RRM domain-containing protein (TCDM_01271) in Trypanosoma cruzi [V5BZ70]

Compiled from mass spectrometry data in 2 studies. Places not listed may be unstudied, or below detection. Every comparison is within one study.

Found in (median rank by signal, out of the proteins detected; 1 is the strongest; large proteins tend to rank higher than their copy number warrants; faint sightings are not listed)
cultured cells | rank 1300 of 3400 (2 studies, 1100 to 1500)
cultured cells (Trypanosoma cruzi with Rattus norvegicus) | rank 1300 of 3100 (1 study)

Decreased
metacyclic trypomastigotes vs epimastigotes [Trypanosoma cruzi Sylvio X10 metacyclic trypomastigotes purified from culture vs Trypanosoma cruzi Sylvio X10 epimastigotes from axenic culture]: 2.4× (n=4)
cell-derived trypomastigotes vs epimastigotes [Trypanosoma cruzi Sylvio X10 cell culture-derived trypomastigotes from infected H9-C2 cardiomyocyte cultures vs Trypanosoma cruzi Sylvio X10 epimastigotes from axenic culture]: 1.7× (n=4)